# Sus scrofa Mitochondrial import inner membrane translocase subunit TIM50 (TIMM50)

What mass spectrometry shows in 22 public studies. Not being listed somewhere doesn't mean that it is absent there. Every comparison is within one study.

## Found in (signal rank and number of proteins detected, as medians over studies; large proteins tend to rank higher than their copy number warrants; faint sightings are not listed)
stomach fundus — rank 530 of 2400 (1 study)
artery — rank 530 of 2100 (1 study)
pancreatic ductal organoids — rank 1100 of 8300 (1 study)
anterior pituitary cells — rank 1100 of 6400 (1 study)
right ventricle — rank 1000 of 5000 (1 study)
left ventricle — rank 1000 of 5000 (1 study)
left atrium — rank 1200 of 5200 (1 study)
right atrium — rank 1200 of 5200 (1 study)
granulosa cells — rank 1100 of 3700 (2 studies, 970 to 1300)
heart left ventricle — rank 950 of 2400 (2 studies, 890 to 1000)
heart — rank 970 of 2400 (1 study)
sperm — rank 910 of 1700 (1 study)
longissimus dorsi muscle — rank 1600 of 5100 (1 study)
jejunum — rank 1400 of 3500 (1 study)
cecum — rank 1500 of 3500 (1 study)
distal colon — rank 1500 of 3200 (1 study)
liver — rank 2000 of 5600 (1 study)
IPEC-J2 cells (Sus scrofa with Salmonella enterica) — rank 1200 of 2100 (1 study)
vocal fold — rank 1100 of 1600 (1 study)
caudate nucleus — rank 2000 of 5100 (1 study)
kidney — rank 1700 of 3300 (1 study)
breast — rank 1500 of 2200 (1 study)
proximal colon — rank 1900 of 3500 (1 study)
pancreas — rank 2800 of 6500 (2 studies, 1900 to 3700)
pituitary gland — rank 2800 of 6400 (1 study)
endometrium — rank 2700 of 5100 (1 study)
cerebral cortex — rank 2900 of 4600 (1 study)
lung — rank 3600 of 6100 (1 study)